Phospholipids, cholesteryl esters and diacylglycerols in fasted Beagle dog plasma (baseline, tetracosactide study)

Fasted adult Beagle dogs had jugular blood taken into lithium heparin before a long-term infusion of tetracosactide, a synthetic ACTH fragment, was started. Plasma lipids were extracted with butanol/methanol and glycerophospholipids, cholesteryl esters and diacylglycerols were quantified by targeted MRM mass spectrometry with class-specific internal standards.

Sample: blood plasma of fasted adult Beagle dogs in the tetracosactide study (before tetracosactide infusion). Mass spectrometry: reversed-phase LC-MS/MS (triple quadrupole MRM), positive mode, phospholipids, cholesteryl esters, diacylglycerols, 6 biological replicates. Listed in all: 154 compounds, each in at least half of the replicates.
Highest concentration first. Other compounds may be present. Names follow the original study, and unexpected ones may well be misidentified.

- PC 38:4
- PI 38:4
- PC 36:2
- LPC 18:0
- PC 36:4
- CE 18:2
- PC 36:3
- PC 38:5
- PC 34:1
- CE 20:4
- LPC 16:0
- PC 36:1
- LPC 18:2
- PC 38:3
- DG 18:1_18:2
- LPC 20:4
- LPC 18:1
- PC O-38:5
- PC O-36:4
- PC 38:6
- PI 36:2
- PC 34:3
- CE 18:1
- PC 40:6
- DG 18:1_20:4
- PC 40:4
- PC 37:4
- PC O-38:4
- PC 40:5
- DG 18:2_20:4
- PI 36:4
- PC 32:1
- PI 38:5
- PC P-36:4
- PC 36:5
- PC O-34:1
- PI 40:5
- PC 35:2
- PC 32:0
- PE 38:4
- DG 18:0_20:4
- PI 34:2
- PC 34:0
- LPE 18:0
- PI 38:3
- PC P-34:2
- PC 35:1
- PE P-18:0/20:4
- PI 36:3
- DG 16:0_20:4
- PC O-34:2
- PC O-40:5
- PI 34:1
- LPC 22:5
- PC P-38:5
- LPC 16:1
- DG 18:0_18:2
- PC P-38:4
- PC P-34:1
- PC 38:2
- PC O-36:2
- PC 40:7
- PE 36:2
- PC 32:2
- LPC 20:3
- PC O-32:0
- LPE 18:2
- LPE 18:1
- PI 36:1
- PE 38:5
- LPE 16:0
- CE 16:0
- PC O-36:3
- PE P-18:0/22:5
- CE 20:3
- PC 33:2
- PC 40:8
- PC 37:5
- LPC 17:0
- PE 36:4
- PC 39:5
- PC O-32:1
- CE 18:3
- PC P-36:2
- PC 35:3
- PC O-36:5
- PC O-38:6
- PI 40:4
- LPE 20:4
- PE P-16:0/22:5
- PC O-40:6
- LPC O-18:1
- LPC O-16:0
- PE P-16:0/20:4
- PC 33:1
- CE 20:5
- PE 34:2
- PE 36:3
- PE O-18:1_20:3
- CE 22:6
- PE P-18:0/18:2
- PE 40:5
- CE 22:5
- PC 38:7
- PC 35:4
- PE P-16:0/22:6
- PE P-18:0/22:6
- LPC 22:6
- PC P-32:0
- PI 38:2
- PE 38:6
- LPC 19:0
- LPC 20:1
- LPC 14:0
- LPC O-18:0
- PI 32:1
- PC 34:4
- PE P-18:0/18:1
- LPC 20:2
- PC P-38:6
- PE 36:1
- LPC 18:3
- CE 18:0
- CE 16:1
- LPC 20:5
- LPC 15:0
- PC P-36:5
- CE 22:4
- PE 40:4
- PS 38:4
- PE 34:1
- PC P-34:3
- PC O-34:3
- PE 38:3
- PC P-32:1
- PC 39:6
- PC O-32:2
- LPC 17:1
- PC 31:0
- PE 40:6
- CE 20:2
- LPC 22:1
- PE P-20:0/20:4
- LPC 24:0
- LPC 22:0
- PC 31:1
- PC 32:3
- CE 17:1
- LPC O-20:0
- PC P-30:0
- CE 17:0
- LPC O-20:1
- PC 29:0
- CE 20:1

The top of the list is made up of PC 38:4, PI 38:4, PC 36:2 and LPC 18:0, reflecting the abundance of stearoyl-arachidonoyl and linoleoyl chains in canine plasma phospholipids. Among the cholesteryl esters, CE 18:2 and CE 20:4 are the most plentiful, and DG 18:1_18:2 is the leading diacylglycerol.